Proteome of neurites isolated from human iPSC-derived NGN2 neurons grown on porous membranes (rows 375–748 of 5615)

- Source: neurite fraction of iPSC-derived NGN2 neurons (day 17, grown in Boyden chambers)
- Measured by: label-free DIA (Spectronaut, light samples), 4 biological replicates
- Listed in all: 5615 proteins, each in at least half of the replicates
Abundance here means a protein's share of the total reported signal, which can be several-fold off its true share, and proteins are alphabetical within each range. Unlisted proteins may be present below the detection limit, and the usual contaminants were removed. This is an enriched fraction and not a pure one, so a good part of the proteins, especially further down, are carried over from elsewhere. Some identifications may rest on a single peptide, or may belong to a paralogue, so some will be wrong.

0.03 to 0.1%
Symbol	Description
AASDHPPT	L-aminoadipate-semialdehyde dehydrogenase-phosphopantetheinyl transferase
ACAT1	Acetyl-CoA acetyltransferase, mitochondrial
AFG3L2	Mitochondrial inner membrane m-AAA protease component AFG3L2
AMPD2	AMP deaminase 2
AMPH	Amphiphysin
ANK3	Ankyrin-3
APEH	Acylamino-acid-releasing enzyme
ARHGAP1	Rho GTPase-activating protein 1
ARPC1A	Actin-related protein 2/3 complex subunit 1A
ARPC2	Actin-related protein 2/3 complex subunit 2
ATIC	Bifunctional purine biosynthesis protein ATIC
ATP1B3	Sodium/potassium-transporting ATPase subunit beta-3
ATP2B1	Plasma membrane calcium-transporting ATPase 1
ATP5MK	ATP synthase F(0) complex subunit k, mitochondrial
ATP5PB	ATP synthase peripheral stalk subunit b, mitochondrial
ATP6V1H	V-type proton ATPase subunit H
BASP1	Brain acid soluble protein 1
CACNA2D2	Voltage-dependent calcium channel subunit alpha-2/delta-2
CADM2	Cell adhesion molecule 2
CALM1/CALM2/CALM3	Calmodulin-1
CCT4	T-complex protein 1 subunit delta
CCT6A	T-complex protein 1 subunit zeta
CORO2B	Coronin-2B
CROCC2	Ciliary rootlet coiled-coil protein 2
CTNND1	Catenin delta-1
CUL3	Cullin-3
CYB5R1	NADH-cytochrome b5 reductase 1
CYFIP2	Cytoplasmic FMR1-interacting protein 2
DAAM1	Disheveled-associated activator of morphogenesis 1
DBI	Acyl-CoA-binding protein
DDT	D-dopachrome decarboxylase
DECR1	2,4-dienoyl-CoA reductase [(3E)-enoyl-CoA-producing], mitochondrial
DNMT1	DNA (cytosine-5)-methyltransferase 1
EML4	Echinoderm microtubule-associated protein-like 4
ENAH	Protein enabled homolog
GET3	ATPase GET3
GLUD1	Glutamate dehydrogenase 1, mitochondrial
GMDS	GDP-mannose 4,6 dehydratase
GPM6B	Neuronal membrane glycoprotein M6-b
HACD3	Very-long-chain (3R)-3-hydroxyacyl-CoA dehydratase 3
HSP90AB2P	Putative heat shock protein HSP 90-beta 2
HSPH1	Heat shock protein 105 kDa
HYOU1	Hypoxia up-regulated protein 1
IGFBPL1	Insulin-like growth factor-binding protein-like 1
IRGQ	Immunity-related GTPase family Q protein
KIF21A	Kinesin-like protein KIF21A
KRT19	Keratin, type I cytoskeletal 19
LAMP2	Lysosome-associated membrane glycoprotein 2
LANCL2	LanC-like protein 2
LASP1	LIM and SH3 domain protein 1
LRRC40	Leucine-rich repeat-containing protein 40
MAP2	Microtubule-associated protein 2
MAP6	Microtubule-associated protein 6
MCTS1	Malignant T-cell-amplified sequence 1
MTHFD1	C-1-tetrahydrofolate synthase, cytoplasmic
MYG1	MYG1 exonuclease
MYO18A	Unconventional myosin-XVIIIa
NCKAP1	Nck-associated protein 1
NDUFA12	NADH dehydrogenase [ubiquinone] 1 alpha subcomplex subunit 12
NDUFA4	Cytochrome c oxidase subunit NDUFA4
NDUFB10	NADH dehydrogenase [ubiquinone] 1 beta subcomplex subunit 10
NDUFB4	NADH dehydrogenase [ubiquinone] 1 beta subcomplex subunit 4
NDUFS8	NADH dehydrogenase [ubiquinone] iron-sulfur protein 8, mitochondrial
NDUFV1	NADH dehydrogenase [ubiquinone] flavoprotein 1, mitochondrial
NECAP1	Adaptin ear-binding coat-associated protein 1
NNT	NAD(P) transhydrogenase, mitochondrial
OXCT1	Succinyl-CoA:3-ketoacid coenzyme A transferase 1, mitochondrial
PABPC1	Polyadenylate-binding protein 1
PDAP1	28 kDa heat- and acid-stable phosphoprotein
PDXP	Chronophin
PKP4	Plakophilin-4
PPP1R7	Protein phosphatase 1 regulatory subunit 7
PPP3CB	Serine/threonine-protein phosphatase 2B catalytic subunit beta isoform
PRPH	Peripherin
PSMA1	Proteasome subunit alpha type-1
PSMB1	Proteasome subunit beta type-1
PSMC6	26S proteasome regulatory subunit 10B
PTPA	Serine/threonine-protein phosphatase 2A activator
QDPR	Dihydropteridine reductase
RAB18	Ras-related protein Rab-18
RAB8B	Ras-related protein Rab-8B
RAC3	Ras-related C3 botulinum toxin substrate 3
RAN	GTP-binding nuclear protein Ran
RNH1	Ribonuclease inhibitor
RPN1	Dolichyl-diphosphooligosaccharide--protein glycosyltransferase subunit 1
RSBN1	Lysine-specific demethylase 9
SEPTIN9	Septin-9
SH3GLB2	Endophilin-B2
SHMT2	Serine hydroxymethyltransferase, mitochondrial
SLC18A3	Vesicular acetylcholine transporter
SLC25A22	Mitochondrial glutamate carrier 1
SLC2A3	Solute carrier family 2, facilitated glucose transporter member 3
SNCA	Alpha-synuclein
SOD2	Superoxide dismutase [Mn], mitochondrial
SRM	Spermidine synthase
STMN1	Stathmin
STOML2	Stomatin-like protein 2, mitochondrial
STX7	Syntaxin-7
SYNGR1	Synaptogyrin-1
TARS1	Threonine--tRNA ligase 1, cytoplasmic
TOMM70	Mitochondrial import receptor subunit TOM70
TRAP1	Heat shock protein 75 kDa, mitochondrial
TUBB4A	Tubulin beta-4A chain
TXN	Thioredoxin
UBE2K	Ubiquitin-conjugating enzyme E2 K
UGP2	UTP--glucose-1-phosphate uridylyltransferase
UQCRFS1	Cytochrome b-c1 complex subunit Rieske, mitochondrial
VAMP2	Vesicle-associated membrane protein 2
ZC2HC1A	Zinc finger C2HC domain-containing protein 1A
ZGRF1	5'-3' DNA helicase ZGRF1

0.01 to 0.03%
Gene name	Description
ABHD10	Palmitoyl-protein thioesterase ABHD10, mitochondrial
ACTBL2	Beta-actin-like protein 2
ACTN2	Alpha-actinin-2
ACTR1B	Beta-centractin
AGK	Acylglycerol kinase, mitochondrial
AHSA1	Activator of 90 kDa heat shock protein ATPase homolog 1
AK3	GTP:AMP phosphotransferase AK3, mitochondrial
AKAP12	A-kinase anchor protein 12
AKR1C1	Aldo-keto reductase family 1 member C1
ALCAM	CD166 antigen
ALDH4A1	Delta-1-pyrroline-5-carboxylate dehydrogenase, mitochondrial
AP1G1	AP-1 complex subunit gamma-1
AP1M1	AP-1 complex subunit mu-1
APMAP	Adipocyte plasma membrane-associated protein
APOO	MICOS complex subunit MIC26
APRT	Adenine phosphoribosyltransferase
ARHGDIA	Rho GDP-dissociation inhibitor 1
ARL8A	ADP-ribosylation factor-like protein 8A
ARPC5	Actin-related protein 2/3 complex subunit 5
ARPC5L	Actin-related protein 2/3 complex subunit 5-like protein
ARVCF	Splicing regulator ARVCF
ATAD3A	ATPase family AAA domain-containing protein 3A
ATP1A1	Sodium/potassium-transporting ATPase subunit alpha-1
ATP1B2	Sodium/potassium-transporting ATPase subunit beta-2
ATP9A	Probable phospholipid-transporting ATPase IIA
ATXN10	Ataxin-10
AUH	Methylglutaconyl-CoA hydratase, mitochondrial
BIN1	Myc box-dependent-interacting protein 1
BSG	Basigin
BZW2	eIF5-mimic protein 1
CAD	Multifunctional protein CAD
CADM1	Cell adhesion molecule 1
CADM3	Cell adhesion molecule 3
CADPS	Calcium-dependent secretion activator 1
CAMK2B	Calcium/calmodulin-dependent protein kinase type II subunit beta
CAPN1	Calpain-1 catalytic subunit
CASK	Peripheral plasma membrane protein CASK
CCDC6	Coiled-coil domain-containing protein 6
CD81	CD81 antigen
CDH13	Cadherin-13
CDS2	Phosphatidate cytidylyltransferase 2
CISD1	CDGSH iron-sulfur domain-containing protein 1
CISD2	CDGSH iron-sulfur domain-containing protein 2
CKMT1A	Creatine kinase U-type, mitochondrial
CLASP2	CLIP-associating protein 2
CLIP2	CAP-Gly domain-containing linker protein 2
COPS4	COP9 signalosome complex subunit 4
CORO7	Coronin-7
COTL1	Coactosin-like protein
CPE	Carboxypeptidase E
CPNE7	Copine-7
CPSF1	Cleavage and polyadenylation specificity factor subunit 1
CPSF2	Cleavage and polyadenylation specificity factor subunit 2
CRACD	Capping protein-inhibiting regulator of actin dynamics
CSE1L	Exportin-2
CSNK2B	Casein kinase II subunit beta
CTNNA2	Catenin alpha-2
CTNNB1	Catenin beta-1
CTPS1	CTP synthase 1
CTSD	Cathepsin D
CYC1	Cytochrome c1, heme protein, mitochondrial
CYCS	Cytochrome c
CYRIB	CYFIP-related Rac1 interactor B
DCTN1	Dynactin subunit 1
DCTN2	Dynactin subunit 2
DCXR	L-xylulose reductase
DDAH2	Putative hydrolase DDAH2
DDOST	Dolichyl-diphosphooligosaccharide--protein glycosyltransferase 48 kDa subunit
DES	Desmin
DNAJA2	DnaJ homolog subfamily A member 2
DNAJC6	Auxilin
DNM1	Dynamin-1
DYNC1I2	Cytoplasmic dynein 1 intermediate chain 2
DYNC1LI2	Cytoplasmic dynein 1 light intermediate chain 2
ECH1	Delta(3,5)-Delta(2,4)-dienoyl-CoA isomerase, mitochondrial
EEF1B2	Elongation factor 1-beta
EHD1	EH domain-containing protein 1
EHD3	EH domain-containing protein 3
EIF4G2	Eukaryotic translation initiation factor 4 gamma 2
ELMOD2	ELMO domain-containing protein 2
EPB41L1	Band 4.1-like protein 1
EPHB1	Ephrin type-B receptor 1
EPHX1	Epoxide hydrolase 1
ERC1	ELKS/Rab6-interacting/CAST family member 1
ERP29	Endoplasmic reticulum resident protein 29
ETF1	Eukaryotic peptide chain release factor subunit 1
ETFA	Electron transfer flavoprotein subunit alpha, mitochondrial
ETFB	Electron transfer flavoprotein subunit beta
FAHD2A	Oxaloacetate tautomerase FAHD2A, mitochondrial
FGFR1OP2	FGFR1 oncogene partner 2
FH	Fumarate hydratase, mitochondrial
FKBP2	Peptidyl-prolyl cis-trans isomerase FKBP2
FKBP3	Peptidyl-prolyl cis-trans isomerase FKBP3
FLNB	Filamin-B
FN3K	Fructosamine-3-kinase
FSD1	Fibronectin type III and SPRY domain-containing protein 1
G6PD	Glucose-6-phosphate 1-dehydrogenase
GAP43	Neuromodulin
GART	Trifunctional purine biosynthetic protein adenosine-3
GLO1	Lactoylglutathione lyase
GLRX3	Glutaredoxin-3
GLS	Glutaminase kidney isoform, mitochondrial
GNA13	Guanine nucleotide-binding protein subunit alpha-13
GNG4	Guanine nucleotide-binding protein G(I)/G(S)/G(O) subunit gamma-4
GOLIM4	Golgi integral membrane protein 4
GPD2	Glycerol-3-phosphate dehydrogenase, mitochondrial
GPHN	Gephyrin
GPRIN3	G protein-regulated inducer of neurite outgrowth 3
GPS1	COP9 signalosome complex subunit 1
GPSM1	G-protein-signaling modulator 1
GRHPR	Glyoxylate reductase/hydroxypyruvate reductase
GRK3	G protein-coupled receptor kinase 3
GSR	Glutathione reductase, mitochondrial
GSTA4	Glutathione S-transferase A4
GSTO1	Glutathione S-transferase omega-1
HADHA	Trifunctional enzyme subunit alpha, mitochondrial
HAGH	Hydroxyacylglutathione hydrolase, mitochondrial
HARS1	Histidine--tRNA ligase, cytoplasmic
HINT3	Adenosine 5'-monophosphoramidase HINT3
HPRT1	Hypoxanthine-guanine phosphoribosyltransferase
HTRA2	Serine protease HTRA2, mitochondrial
IARS2	Isoleucine--tRNA ligase, mitochondrial
IDH3A	Isocitrate dehydrogenase [NAD] subunit alpha, mitochondrial
IPO5	Importin-5
IPO9	Importin-9
ISYNA1	Inositol-3-phosphate synthase 1
KALRN	Kalirin
KCTD12	BTB/POZ domain-containing protein KCTD12
KIDINS220	Kinase D-interacting substrate of 220 kDa
KIF1A	Kinesin-like protein KIF1A
KIF2A	Kinesin-like protein KIF2A
KPNA3	Importin subunit alpha-4
KPNA6	Importin subunit alpha-7
KRT18	Keratin, type I cytoskeletal 18
LAMP1	Lysosome-associated membrane glycoprotein 1
LCMT1	Leucine carboxyl methyltransferase 1
LETM1	Mitochondrial proton/calcium exchanger protein
LINGO1	Leucine-rich repeat and immunoglobulin-like domain-containing nogo receptor-interacting protein 1
LRRC59	Leucine-rich repeat-containing protein 59
MACF1	Microtubule-actin cross-linking factor 1, isoforms 1/2/3/4/5
MAP1A	Microtubule-associated protein 1A
MAP1S	Microtubule-associated protein 1S
MAP2K4	Dual specificity mitogen-activated protein kinase kinase 4
MAPRE1	Microtubule-associated protein RP/EB family member 1
MAPRE2	Microtubule-associated protein RP/EB family member 2
MBLAC2	Acyl-coenzyme A thioesterase MBLAC2
ME2	NAD-dependent malic enzyme, mitochondrial
MPZL1	Myelin protein zero-like protein 1
MRPS26	Small ribosomal subunit protein mS26
MT-ATP6	ATP synthase F(0) complex subunit a
MT-ND3	NADH-ubiquinone oxidoreductase chain 3
MYADM	Myeloid-associated differentiation marker
MYL12B/MYL12A	Myosin regulatory light chain 12B
NAPB	Beta-soluble NSF attachment protein
NAPG	Gamma-soluble NSF attachment protein
NARS1	Asparagine--tRNA ligase, cytoplasmic
NDRG4	Protein NDRG4
NDUFA10	NADH dehydrogenase [ubiquinone] 1 alpha subcomplex subunit 10, mitochondrial
NDUFA8	NADH dehydrogenase [ubiquinone] 1 alpha subcomplex subunit 8
NDUFAF2	NADH dehydrogenase [ubiquinone] 1 alpha subcomplex assembly factor 2
NDUFS5	NADH dehydrogenase [ubiquinone] iron-sulfur protein 5
NDUFS7	NADH dehydrogenase [ubiquinone] iron-sulfur protein 7, mitochondrial
NECAB2	N-terminal EF-hand calcium-binding protein 2
NEO1	Neogenin
NIPSNAP2	Protein NipSnap homolog 2
NOP2	28S rRNA (cytosine(4447)-C(5))-methyltransferase
NPTN	Neuroplastin
NSFL1C	NSFL1 cofactor p47
NTM	Neurotrimin
OPA1	Dynamin-like GTPase OPA1, mitochondrial
OXSR1	Serine/threonine-protein kinase OSR1
P4HB	Protein disulfide-isomerase
PACSIN2	Protein kinase C and casein kinase substrate in neurons protein 2
PARK7	Parkinson disease protein 7
PCCB	Propionyl-CoA carboxylase beta chain, mitochondrial
PCK2	Phosphoenolpyruvate carboxykinase [GTP], mitochondrial
PCMT1	Protein-L-isoaspartate(D-aspartate) O-methyltransferase
PDCD6IP	Programmed cell death 6-interacting protein
PEPD	Xaa-Pro dipeptidase
PFAS	Phosphoribosylformylglycinamidine synthase
PFN2	Profilin-2
PGM1	Phosphoglucomutase-1
PIN1	Peptidyl-prolyl cis-trans isomerase NIMA-interacting 1
PIP4K2B	Phosphatidylinositol 5-phosphate 4-kinase type-2 beta
PLEC	Plectin
PPFIA3	Liprin-alpha-3
PPIL3	Peptidyl-prolyl cis-trans isomerase-like 3
PPME1	Protein phosphatase methylesterase 1
PPP2CA	Serine/threonine-protein phosphatase 2A catalytic subunit alpha isoform
PPP3CA	Protein phosphatase 3 catalytic subunit alpha
PRKCSH	Glucosidase 2 subunit beta
PSMA2	Proteasome subunit alpha type-2
PSMA6	Proteasome subunit alpha type-6
PSMB4	Proteasome subunit beta type-4
PSMB6	Proteasome subunit beta type-6
PSMD1	26S proteasome non-ATPase regulatory subunit 1
PSMD11	26S proteasome non-ATPase regulatory subunit 11
PSMD2	26S proteasome non-ATPase regulatory subunit 2
PSMD6	26S proteasome non-ATPase regulatory subunit 6
PSMF1	Proteasome inhibitor PI31 subunit
PTGES3	Prostaglandin E synthase 3
QPRT	Nicotinate-nucleotide pyrophosphorylase [carboxylating]
RAB3B	Ras-related protein Rab-3B
RAB3C	Ras-related protein Rab-3C
RAB6B	Ras-related protein Rab-6B
RABL3	Rab-like protein 3
RABL6	Rab-like protein 6
RALB	Ras-related protein Ral-B
RAP1A	Ras-related protein Rap-1A
REEP2	Receptor expression-enhancing protein 2
RER1	Protein RER1
RGMA	Repulsive guidance molecule A
RHOA	Transforming protein RhoA
RPS18	Small ribosomal subunit protein uS13
RPS28	Small ribosomal subunit protein eS28
SALL3	Sal-like protein 3
SAMTOR	S-adenosylmethionine sensor upstream of mTORC1
SCCPDH	Saccharopine dehydrogenase-like oxidoreductase
SCRN1	Secernin-1
SDHA	Succinate dehydrogenase [ubiquinone] flavoprotein subunit, mitochondrial
SDHB	Succinate dehydrogenase [ubiquinone] iron-sulfur subunit, mitochondrial
SEPTIN11	Septin-11
SH3GLB1	Endophilin-B1
SLC25A1	Tricarboxylate transport protein, mitochondrial
SLC25A12	Electrogenic aspartate/glutamate antiporter SLC25A12, mitochondrial
SLIRP	SRA stem-loop-interacting RNA-binding protein, mitochondrial
SMARCC1	SWI/SNF complex subunit SMARCC1
SNAP25	Synaptosomal-associated protein 25
SNX3	Sorting nexin-3
SNX30	Sorting nexin-30
SNX4	Sorting nexin-4
SPC24	Kinetochore protein Spc24
SRGAP2	SLIT-ROBO Rho GTPase-activating protein 2
SSBP1	Single-stranded DNA-binding protein, mitochondrial
ST13	Hsc70-interacting protein
STMN2	Stathmin-2
STX12	Syntaxin-12
STX1A	Syntaxin-1A
STXBP2	Syntaxin-binding protein 2
TIMM22	Mitochondrial import inner membrane translocase subunit Tim22
TIMM44	Mitochondrial import inner membrane translocase subunit TIM44
TIMM50	Mitochondrial import inner membrane translocase subunit TIM50
TMEM126A	Transmembrane protein 126A
TMEM205	Transmembrane protein 205
TMEM30A	Cell cycle control protein 50A
TNKS1BP1	182 kDa tankyrase-1-binding protein
TNPO1	Transportin-1
TOMM22	Mitochondrial import receptor subunit TOM22 homolog
TOMM40	Mitochondrial import receptor subunit TOM40 homolog
TRIM3	Tripartite motif-containing protein 3
TRIO	Triple functional domain protein
TTL	Tubulin--tyrosine ligase
UBE4A	Ubiquitin conjugation factor E4 A
UGGT1	UDP-glucose:glycoprotein glucosyltransferase 1
UQCR10	Cytochrome b-c1 complex subunit 9
USP9Y	Ubiquitin carboxyl-terminal hydrolase 9Y
VAPA	Vesicle-associated membrane protein-associated protein A
VBP1	Prefoldin subunit 3
VPS4A	Vacuolar protein sorting-associated protein 4A
VPS4B	Vacuolar protein sorting-associated protein 4B
WDR37	WD repeat-containing protein 37
XPNPEP1	Xaa-Pro aminopeptidase 1
YES1	Tyrosine-protein kinase Yes
YKT6	Synaptobrevin homolog YKT6